Mus musculus Fdps, Farnesyl pyrophosphate synthase [Q920E5] (entries 1 to 263 of 526)

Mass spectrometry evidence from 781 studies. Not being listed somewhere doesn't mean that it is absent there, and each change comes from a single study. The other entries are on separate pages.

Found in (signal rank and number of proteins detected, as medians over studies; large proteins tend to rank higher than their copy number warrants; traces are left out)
* MutuDC cells	no. 64 of 6400 (1 study)
* iKras PDAC cells	no. 92 of 5100 (1 study)
* cultured hippocampal neurons	no. 93 of 4400 (1 study)
* pancreatic cancer cells	no. 190 of 7100 (1 study)
* cortical neurons (Mus musculus with West Nile virus)	no. 180 of 4800 (1 study)
* Hoxb8-derived neutrophils	no. 160 of 3900 (1 study)
* granulosa cells	no. 170 of 3200 (1 study)
* pancreatic cancer organoids	no. 220 of 5100 (1 study)
* RAW264.7 cells (Mus musculus with Streptococcus suis)	no. 170 of 2800 (1 study)
* mast cells	no. 290 of 6600 (1 study)
* activated T cells	no. 170 of 2300 (1 study)
* Hoxb8 progenitor cells	no. 250 of 4800 (1 study)
* Pfa1 cells	no. 240 of 4100 (1 study)
* spinal cord neural stem cells	no. 280 of 5400 (1 study)
* peripheral nerve	no. 220 of 2900 (1 study)
* retinal progenitor cells	no. 310 of 4700 (1 study)
* intestinal organoids	no. 300 of 4600 (3 studies, 250 to 370)
* T-cell blasts	no. 290 of 4100 (1 study)
* activated splenocytes	no. 320 of 5000 (1 study)
* RAW264.7 cells	no. 330 of 4900 (5 studies, 130 to 400)
* cortical neurons	no. 340 of 4900 (9 studies, middle half 290 to 480)
* monocytic MDSCs	no. 220 of 1900 (1 study)
* ML-1 cells	no. 420 of 7000 (1 study)
* LM3 cells	no. 390 of 5800 (1 study)
* posterior presomitic mesoderm	no. 450 of 7400 (1 study)
* C2C12 cells	no. 410 of 6100 (2 studies, 240 to 580)
* BV-2 cells	no. 410 of 6000 (5 studies, 120 to 600)
* primary neurons	no. 380 of 5000 (2 studies, 150 to 600)
* Hepa 1-6 cells	no. 420 of 6100 (2 studies, 310 to 520)
* B16 cells	no. 410 of 5600 (1 study)
* Th2 cells	no. 470 of 7200 (2 studies, 450 to 500)
* dorsal root ganglion	no. 500 of 7900 (3 studies, 190 to 680)
* cytotoxic T cells	no. 460 of 6600 (5 studies, 370 to 540)
* lung adenocarcinoma cells	no. 430 of 5500 (1 study)
* J774A.1 cells	no. 450 of 5900 (1 study)
* BMA3.1A7 cells	no. 430 of 5500 (1 study)
* neural progenitor cells	no. 280 of 2400 (3 studies, 190 to 350)
* gastruloids	no. 410 of 5000 (1 study)
* cortical cultures	no. 390 of 4200 (1 study)
* small cell lung cancer cells	no. 460 of 5700 (1 study)
* preosteoclasts	no. 460 of 5600 (1 study)
* mIMCD-3 cells	no. 440 of 5100 (2 studies, 310 to 570)
* pluripotent stem cells	no. 540 of 7000 (1 study)
* anterior presomitic mesoderm	no. 560 of 7500 (1 study)
* embryonic cerebral cortex	no. 510 of 6200 (2 studies, 270 to 750)
* somites	no. 570 of 7500 (1 study)
* Pfa1 embryonic fibroblasts	no. 290 of 1900 (1 study)
* sciatic nerve	no. 490 of 5500 (6 studies, 130 to 1200)
* cortical cultures (Mus musculus with Human alphaherpesvirus 1)	no. 430 of 4100 (1 study)
* pre-B cells	no. 380 of 3100 (1 study)
* neocortex	no. 500 of 5100 (1 study)
* spermatogonia	no. 540 of 5900 (2 studies, 500 to 570)
* E0771 cells	no. 540 of 6000 (1 study)
* AML cells	no. 530 of 5600 (1 study)
* CLU177 cells	no. 470 of 4100 (1 study)
* lens	no. 420 of 3100 (2 studies, 330 to 500)
* hippocampal neurons	no. 640 of 7300 (2 studies, 470 to 810)
* saliva	no. 400 of 2700 (1 study)
* liver	no. 510 of 4500 (94 studies, middle half 350 to 710)
* activated B cells	no. 680 of 7800 (2 studies, 610 to 740)
* RIL-175 cells	no. 340 of 1900 (1 study)
* NIH-3T3 cells	no. 510 of 4300 (9 studies, middle half 300 to 530)
* tenocytes	no. 620 of 6200 (1 study)
* MPC3 cells	no. 400 of 2500 (1 study)
* T cells	no. 640 of 6100 (3 studies, 320 to 1500)
* AML12 cells	no. 520 of 4100 (3 studies, 220 to 1000)
* IMG microglial cells	no. 720 of 7700 (2 studies, 640 to 810)
* embryo head	no. 710 of 7400 (1 study)
* hematopoietic progenitor cells	no. 680 of 6600 (1 study)
* bone marrow-derived dendritic cells	no. 450 of 2900 (2 studies, 310 to 580)
* cortical projection neurons	no. 320 of 1400 (1 study)
* neural stem cells	no. 520 of 3600 (4 studies, 120 to 720)
* Th17 cells	no. 590 of 4600 (2 studies, 400 to 790)
* lymph node T cells	no. 740 of 7000 (1 study)
* distal colon	no. 690 of 6000 (1 study)
* lens fiber cells	no. 430 of 2300 (1 study)
* jejunum	no. 660 of 5400 (3 studies, 360 to 870)
* KPK cells	no. 550 of 3700 (1 study)
* CD8+ T cells	no. 750 of 6500 (14 studies, middle half 440 to 1200)
* head	no. 720 of 5800 (1 study)
* skin fibroblasts	no. 710 of 5400 (1 study)
* embryonic stem cells	no. 700 of 4900 (26 studies, middle half 490 to 1100)
* bone marrow-derived dendritic cells (Mus musculus with Murine coronavirus)	no. 500 of 2600 (1 study)
* calvarial osteoblasts	no. 690 of 4800 (1 study)
* cancer-associated fibroblasts	no. 750 of 5500 (1 study)
* embryonic fibroblasts	no. 700 of 4800 (26 studies, middle half 510 to 1100)
* cornea (Mus musculus with Homo sapiens)	no. 290 of 830 (1 study)
* MH22a cells	no. 810 of 6300 (1 study)
* lymph node fibroblastic reticular cells	no. 540 of 2800 (1 study)
* blood progenitor cells	no. 930 of 8300 (1 study)
* spinal cord macrophages	no. 940 of 8400 (1 study)
* CGR8 cells	no. 800 of 6000 (1 study)
* Ba/F3 cells	no. 730 of 4900 (3 studies, 250 to 780)
* myeloid-derived suppressor cells	no. 190 of 340 (1 study)
* colon	no. 610 of 3300 (12 studies, middle half 560 to 820)
* macrophages	no. 790 of 5500 (2 studies, 280 to 1300)
* bone marrow monocytes	no. 690 of 4100 (1 study)
* MEF cells	no. 770 of 5100 (1 study)
* kidney medullary cells	no. 700 of 4200 (1 study)
* 3T3-L1 adipocytes	no. 600 of 3000 (1 study)
* spinal cord stem cell cultures	no. 780 of 4900 (1 study)
* cortico-hippocampal neurons	no. 690 of 3800 (1 study)
* Neuro-2a cells	no. 830 of 5200 (4 studies, 550 to 1100)
* lung tumor	no. 820 of 5000 (2 studies, 690 to 950)
* proximal colon	no. 900 of 5900 (1 study)
* small intestine	no. 900 of 6000 (2 studies, 700 to 1100)
* Hoxb8-derived macrophages	no. 840 of 5100 (2 studies, 570 to 1100)
* Y1 cells	no. 690 of 3400 (1 study)
* CT26 cells	no. 540 of 2100 (1 study)
* Paneth cells (Mus musculus with Salmonella enterica)	no. 800 of 4600 (1 study)
* C2C12 myoblasts	no. 490 of 1700 (1 study)
* cultured microglia	no. 1000 of 7000 (1 study)
* primary hepatocytes	no. 840 of 4900 (2 studies, 590 to 1100)
* bone marrow inflammatory monocytes	no. 980 of 6700 (1 study)
* immortalized bone marrow-derived macrophages	no. 800 of 4400 (5 studies, 290 to 1900)
* GT1-7 cells	no. 740 of 3700 (1 study)
* immortalized macrophages	no. 720 of 3400 (2 studies, 480 to 960)
* tear fluid	no. 450 of 1300 (2 studies, 410 to 480)
* embryo	no. 940 of 5700 (1 study)
* Paneth cells	no. 840 of 4600 (1 study)
* hippocampal slice culture	no. 520 of 1800 (1 study)
* LLC cells	no. 920 of 5500 (1 study)
* fetal liver HSPCs	no. 780 of 3800 (1 study)
* Hoxb8-FL cells	no. 650 of 2600 (1 study)
* prefrontal cortex	no. 970 of 5600 (4 studies, 570 to 3000)
* ventral tegmental area	no. 740 of 3200 (1 study)
* stomach	no. 1100 of 7700 (3 studies, 1000 to 1400)
* bone marrow neutrophils	no. 830 of 4000 (3 studies, 760 to 1100)
* back skin	no. 790 of 3600 (1 study)
* neuroblastoma tumor	no. 1200 of 8200 (2 studies, 710 to 1700)
* lung fibroblasts	no. 1100 of 7100 (1 study)
* fibroblasts	no. 1100 of 6400 (2 studies, 540 to 1600)
* cornea	no. 430 of 1000 (2 studies, 260 to 590)
* reprogrammed hepatocytes	no. 850 of 3800 (1 study)
* leukemia stem cells	no. 1100 of 6100 (2 studies, 500 to 1700)
* mixed forebrain culture	no. 810 of 3300 (1 study)
* intestinal epithelial cells	no. 1200 of 7300 (1 study)
* large intestine	no. 1200 of 7300 (1 study)
* alveolar macrophages	no. 900 of 4000 (1 study)
* natural killer cells	no. 960 of 4600 (2 studies, 320 to 1600)
* reticulocytes	no. 640 of 2000 (1 study)
* paw skin	no. 1200 of 6900 (2 studies, 1100 to 1300)
* γδT17 cells	no. 1100 of 6100 (1 study)
* C2C12 myotubes	no. 900 of 3700 (4 studies, 260 to 1000)
* pulmonary artery smooth muscle cells	no. 700 of 2200 (1 study)
* synovial fluid	no. 660 of 2000 (1 study)
* ovary	no. 1200 of 6900 (2 studies, 820 to 1700)
* bone marrow-derived macrophages	no. 900 of 3600 (13 studies, middle half 590 to 1000)
* pancreatic islets	no. 1100 of 5500 (7 studies, 410 to 1900)
* brainstem	no. 1100 of 5000 (2 studies, 760 to 1400)
* tail tendon	no. 750 of 2300 (1 study)
* nucleus pulposus	no. 1000 of 4300 (1 study)
* retina	no. 870 of 3000 (16 studies, middle half 650 to 1000)
* midbrain	no. 1100 of 5100 (1 study)
* hepatocytes	no. 1000 of 3900 (5 studies, 320 to 1300)
* colon epithelial cells	no. 1100 of 4700 (5 studies, 490 to 1200)
* astrocytes	no. 1300 of 6800 (2 studies, 1100 to 1600)
* primary myoblasts	no. 1100 of 5000 (2 studies, 820 to 1500)
* blastocyst	no. 1000 of 4200 (5 studies, 750 to 2700)
* lung neutrophils	no. 1000 of 4000 (2 studies, 830 to 1200)
* small intestine epithelium	no. 1100 of 4200 (2 studies)
* hypothalamus	no. 1200 of 5000 (8 studies, middle half 970 to 1600)
* cecum	no. 1100 of 4200 (1 study)
* blood plasma	no. 820 of 2400 (1 study)
* spinal cord	no. 960 of 3300 (5 studies, 520 to 1200)
* neural retina	no. 1300 of 6200 (2 studies, 560 to 2100)
* alveolar type 2 cells	no. 1000 of 3700 (1 study)
* forepaw	no. 1000 of 3500 (1 study)
* colon enterocytes	no. 660 of 1500 (1 study)
* thalamus	no. 1600 of 8800 (1 study)
* TtT/GF cells	no. 770 of 2000 (1 study)
* cortical astrocytes	no. 600 of 1200 (1 study)
* KP-1 cells	no. 1100 of 3600 (1 study)
* NCU10K cells	no. 1100 of 3600 (1 study)
* B16-F10 cells	no. 1500 of 7400 (1 study)
* muscle satellite cells	no. 920 of 2700 (1 study)
* pancreas	no. 1500 of 7000 (3 studies, 580 to 1500)
* ileum	no. 710 of 1600 (3 studies, 260 to 830)
* sperm	no. 1200 of 4200 (3 studies, 850 to 1300)
* skin	no. 910 of 2600 (4 studies, 370 to 960)
* inhibitory forebrain neurons	no. 1100 of 3800 (1 study)
* mini-oocytes	no. 1400 of 6000 (1 study)
* podocytes	no. 1500 of 7400 (1 study)
* colonic mucus	no. 710 of 1500 (1 study)
* blood myeloid cells	no. 1400 of 6000 (1 study)
* corpus callosum	no. 1300 of 5100 (2 studies, 1100 to 1500)
* mammary tumor cells	no. 980 of 2800 (2 studies, 350 to 1600)
* forebrain excitatory neurons	no. 1300 of 4700 (1 study)
* intestine	no. 1600 of 7600 (3 studies, 1600 to 3200)
* cerebral cortex	no. 1300 of 4800 (14 studies, middle half 1100 to 1900)
* bone marrow-derived macrophages (Mus musculus with Mycobacterium avium)	no. 880 of 2100 (1 study)
* CD4+ T cells	no. 1500 of 6600 (8 studies, middle half 470 to 1800)
* bone marrow	no. 1300 of 4400 (4 studies, 1100 to 2500)
* colon epithelium (Mus musculus with Citrobacter rodentium)	no. 1500 of 6300 (1 study)
* brain	no. 1300 of 4700 (42 studies, middle half 980 to 1600)
* testis	no. 1400 of 5500 (8 studies, middle half 1000 to 2200)
* renal proximal tubule cells	no. 890 of 2000 (1 study)
* cortex	no. 1100 of 3400 (4 studies, 950 to 1200)
* thymus	no. 1800 of 7800 (3 studies, 1500 to 2100)
* lung tumor-derived cells	no. 860 of 1800 (1 study)
* activated CD4+ T cells	no. 1400 of 4600 (2 studies, 1000 to 1800)
* cardiac endothelial cells	no. 960 of 2100 (1 study)
* cerebellum	no. 1400 of 4500 (10 studies, middle half 1200 to 2000)
* forebrain	no. 1800 of 7600 (1 study)
* lung	no. 1600 of 5700 (19 studies, middle half 1100 to 2100)
* pancreatic epithelial cells	no. 1600 of 5400 (1 study)
* colon (Mus musculus with Citrobacter rodentium)	no. 1500 of 4700 (1 study)
* MIN6 cells	no. 1600 of 5600 (2 studies, 1500 to 1700)
* gastric epithelial cells	no. 1400 of 4400 (1 study)
* cardiac outflow tract	no. 1700 of 6200 (1 study)
* hippocampus	no. 1500 of 4400 (39 studies, middle half 1200 to 1900)
* naive CD4+ T cells	no. 1100 of 2300 (2 studies, 890 to 1300)
* pericytes	no. 1600 of 5000 (1 study)
* dentate gyrus granule cell layer	no. 1400 of 3700 (1 study)
* rectus femoris muscle	no. 1200 of 2700 (1 study)
* colon absorptive progenitor cells	no. 920 of 1600 (1 study)
* frontal cortex	no. 1500 of 4200 (3 studies, 920 to 3400)
* spleen	no. 2100 of 7500 (9 studies, middle half 1800 to 2400)
* striatum	no. 1800 of 5400 (8 studies, middle half 1200 to 2100)
* visceral adipose tissue	no. 1900 of 6300 (2 studies, 1600 to 2200)
* calvaria	no. 1600 of 4600 (1 study)
* osteoclasts	no. 1400 of 3400 (1 study)
* splenic red pulp macrophages	no. 2000 of 6400 (1 study)
* brown adipose tissue	no. 1700 of 4600 (9 studies, middle half 1400 to 2500)
* epididymal white adipose tissue	no. 1800 of 5500 (4 studies, 550 to 4200)
* subcutaneous adipose tissue	no. 1900 of 6200 (2 studies, 1800 to 2100)
* medial prefrontal cortex	no. 1200 of 2400 (1 study)
* oocytes and preimplantation embryos	no. 1300 of 2600 (1 study)
* spleen T cells	no. 1400 of 3300 (1 study)
* circle of Willis	no. 1600 of 4000 (1 study)
* prostate	no. 1400 of 3100 (2 studies, 1300 to 1500)
* gonadal adipose tissue	no. 2000 of 6400 (1 study)
* induced regulatory T cells	no. 1600 of 3800 (1 study)
* colon crypt stem cells	no. 1000 of 1600 (1 study)
* suprachiasmatic nucleus	no. 1000 of 1500 (1 study)
* olfactory bulb	no. 1600 of 3600 (3 studies, 1200 to 3500)
* pancreatic beta cells	no. 1400 of 2700 (2 studies, 420 to 2400)
* peritoneal mast cells	no. 1900 of 4700 (1 study)
* submandibular gland	no. 1700 of 3900 (1 study)
* diaphragm	no. 2100 of 6100 (1 study)
* brain endothelial cells	no. 1800 of 4300 (5 studies, 1100 to 2600)
* glomerulus	no. 2200 of 6100 (3 studies, 1900 to 2300)
* hippocampal CA pyramidal cell layer	no. 1700 of 3800 (1 study)
* cortical GFP-negative cells	no. 1800 of 3900 (2 studies, 1700 to 1800)
* skeletal muscle	no. 1700 of 3700 (10 studies, middle half 1700 to 2000)
* subcutaneous white adipose tissue	no. 2200 of 6100 (3 studies, 2200 to 2600)
* motor cortex	no. 1300 of 2100 (1 study)
* preCFU-E bone marrow progenitors	no. 1900 of 4400 (1 study)
* nucleus accumbens	no. 1700 of 3600 (2 studies, 990 to 2500)
* N9 microglia	no. 2300 of 6300 (1 study)
* muscle	no. 1700 of 3500 (1 study)
* spermatocytes	no. 2400 of 7000 (1 study)
* preMegE bone marrow progenitors	no. 1900 of 4200 (1 study)
* liver sinusoidal endothelial cells	no. 2400 of 6500 (1 study)
* forearm bone	no. 2400 of 6400 (1 study)
* gastrocnemius muscle	no. 1900 of 4100 (3 studies, 1600 to 2000)
* aorta	no. 1900 of 4000 (4 studies, 1100 to 2300)
* morula	no. 2000 of 4300 (2 studies, 1100 to 2900)
* tibialis anterior muscle	no. 1400 of 2000 (1 study)
* muscle stem cells	no. 2400 of 5900 (2 studies, 1900 to 2800)
* sublingual gland	no. 1900 of 3900 (1 study)
* heart infarct border zone	no. 1700 of 2900 (1 study)
* peritoneal exudate cells	no. 2200 of 4700 (1 study)